GDI2521 Putative TonB-dependent receptor, Gluconacetobacter diazotrophicus

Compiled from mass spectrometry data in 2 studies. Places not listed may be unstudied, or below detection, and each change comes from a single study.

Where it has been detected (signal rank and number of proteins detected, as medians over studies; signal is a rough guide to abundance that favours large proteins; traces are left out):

• cultured cells	#310 of 690 (1 study)

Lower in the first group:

• 2.5 mM CoCl2 vs untreated, in Gluconacetobacter diazotrophicus PAL5 cells grown to exponential phase: 1.8-fold (n=3)
• 3.5 mM zinc chloride (12 h) vs untreated, in Gluconacetobacter diazotrophicus PAL5 cell cultures: 6.6-fold (n=3)